# Programmed cell death 6-interacting protein (JEQ12_008174) in Ovis aries

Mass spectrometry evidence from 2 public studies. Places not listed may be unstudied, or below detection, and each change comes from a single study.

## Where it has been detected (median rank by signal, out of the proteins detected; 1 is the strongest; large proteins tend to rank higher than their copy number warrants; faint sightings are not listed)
* liver | #730 of 4800 (1 study)

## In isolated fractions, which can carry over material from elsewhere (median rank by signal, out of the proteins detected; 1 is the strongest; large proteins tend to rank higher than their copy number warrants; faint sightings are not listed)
* amniotic epithelial cells, culture medium | #480 of 2400 (1 study)
* amniotic epithelial cells, microvesicle-depleted culture medium | #610 of 2100 (1 study)